**Lipids of sedentary male rat lung (reversed-phase LC-MS, negative mode)**

This sample is lung tissue from 6-month-old male F344 rats kept sedentary as controls in an 8-week treadmill training study. Each control spent 15 minutes a day, five days a week, on a treadmill that did not move. Powdered tissue was extracted with isopropanol, and its lipids were measured by untargeted reversed-phase LC-MS with negative electrospray.

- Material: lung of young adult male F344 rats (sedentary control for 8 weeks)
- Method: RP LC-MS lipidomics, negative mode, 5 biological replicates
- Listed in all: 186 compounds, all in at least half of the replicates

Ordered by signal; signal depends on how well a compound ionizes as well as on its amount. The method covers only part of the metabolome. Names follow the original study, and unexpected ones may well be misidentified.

- PC 16:0_16:0
- PC 32:1
- PC 16:0_18:1
- PE O-18:1/20:4
- PE O-16:1/20:4
- PC 16:0_18:2
- PG 16:0_16:0
- SM 34:1;O2
- PC 16:0_20:4
- PE 18:0_20:4
- PE O-16:1/22:4
- PC 14:0_16:0
- PS 18:0_18:1
- PG 16:0_18:1
- SM 42:2;O2
- PE O-18:2/20:4 or PE O-16:1/22:5
- SM 42:1;O2
- SM 40:1;O2
- PC 18:0_20:4
- PE O-16:2/18:0 or PE O-18:2/16:0
- PI 18:0_20:4
- PE O-18:1/22:4
- LPC 18:0
- PC 16:0_20:1 or PC 18:0_18:1
- PS 18:0_20:4
- PC 18:0_18:2
- PC 16:0_18:0
- LPC 16:0
- PE 18:0_18:1
- PG 16:0_18:2
- PE 18:0_22:4
- Cer 42:1;O2
- PE 16:0_20:4
- PE O-18:1/18:1
- PE 16:0_22:5 or PE 18:1_20:4
- PS 18:0_22:4
- Cer 42:2;O2
- PE O-18:1/22:5
- SM 38:1;O2
- PC 14:0_18:2
- SM 42:3;O2
- SM 40:2;O2
- PE O-18:1/22:6 or PE O-22:7/18:0
- PC 16:0_22:5 or PC 18:1_20:4
- Cer 34:1;O2
- PE 16:0_18:1
- PG 16:0_20:4
- PE O-38:7
- PC O-16:0/16:1
- PC 18:1_18:2
- PE 16:0_22:4
- SM 36:1;O2
- PC 38:6
- PE 18:0_18:2
- PC 16:0_22:4
- PE O-18:2/18:1
- Cer 40:1;O2
- PS 18:0_22:5
- PC O-16:1/20:4
- PE 16:0_18:2
- PS 18:0_18:2
- PC O-16:0/16:0
- PS 18:0_22:6
- PS O-20:3/20:4
- PE 18:1_18:1
- PC O-18:1/16:0
- PC O-16:0_20:4
- PG 18:0_18:2
- PG 18:1_20:4
- PE 16:0_22:6
- PC 18:2_20:4
- SM 34:0;O2
- PE 18:0_22:6
- PE O-40:8
- PC 16:0_20:5
- PC 18:0_22:4
- PS O-18:3/22:4
- PE 18:1_18:2
- PC 18:2/18:2
- PE O-17:1_20:4
- PC 16:0_18:3
- PS O-20:3/22:4
- Cholesterol sulfate
- PC 16:1_18:2
- PE O-18:3_20:4
- PE O-16:1/22:5
- PI 18:1_20:4
- PG 18:0_20:4
- PE O-39:5
- PE O-16:1_18:2
- PI 16:0_20:4
- PC 18:0_22:5
- PC O-18:1/20:4
- PE O-17:1/20:4
- Cer 42:0;O2
- Cer 38:1;O2
- PE O-18:1/18:2
- PE O-18:2/18:2
- PE 18:0_20:3
- Cer 40:2;O2
- LPC 20:4
- LPC 18:2
- PE O-38:4
- PG 18:2_18:2
- PC 14:0_20:4
- LPC 18:1
- LPE 18:0
- PS 18:0_20:3
- PG 18:2_22:6
- SM 36:0;O2
- PE O-16:0/22:4
- PC 16:1_20:4
- PC 18:0_20:3
- PC 20:4_20:4
- PE O-18:1/20:1
- PE O-16:1_20:3
- HexCer 42:1;O2
- PE 38:5
- PI 18:0_18:2
- PE 18:2_20:4
- PC 16:0_22:5
- PE 16:0_18:0
- PE O-18:0/22:4
- PS 20:1_18:1
- PE O-35:2
- LPE 20:0
- PG 18:1_22:6
- PE O-18:1/24:5
- SM 41:2;O2
- PE 18:0_22:5
- PE 38:1
- PE O-18:2/22:4
- LPE 16:0
- Cer 41:1;O2
- PE O-18:1_20:4
- SM 40:0;O3
- PE 16:0_16:1
- PE 18:1_22:0
- PE O-16:1/16:0
- PC 18:0/18:0
- PE O-18:1/16:0
- PG 16:0_22:4
- HexCer 40:1;O2
- PE 22:1_20:4
- PG 18:2_20:4
- PC 17:0_20:4
- PE O-20:1/22:4
- GM3 42:1;O2
- PE 16:0_20:5
- PI 16:0_18:2
- SM 36:2;O2
- PE 20:4_22:0
- PC 18:1_22:0
- PS 16:0_18:0
- PI 18:1_18:2
- PS 18:1/20:4
- PE 18:1_22:1
- PI 18:0_22:4
- SM 43:1;O2
- CL 72:8
- PG 18:0_22:6
- PC 17:0_18:2
- PC 18:1_20:1
- LPC 17:0
- PG 16:0_20:5
- LPE O-18:0
- PE O-16:1_16:1
- PE O-16:1_20:4
- PC 20:4_22:6
- SM 44:1;O2
- HexCer 42:2;O2
- PE O-18:2_20:1
- PI 16:0_22:6
- PI 18:0_18:1
- PG 22:6/22:6
- PI 18:1_18:1
- SM 44:2;O2
- LPE O-15:0
- PC O-34:1
- PE 16:1_18:2
- PE 17:0_20:4
- PC 18:1_22:1
- PC 18:0_20:2
- Cer 42:0;O3
- PC 18:1_24:0
- Cer 44:1;O2

The list is led by dipalmitoyl PC, with PG 16:0_16:0 and PC 14:0_16:0 also high. This saturated PC and PG pattern is characteristic of alveolar surfactant. Ether-linked PE carrying 20:4 or 22:4 chains and sphingomyelins, including very-long-chain species, are also abundant.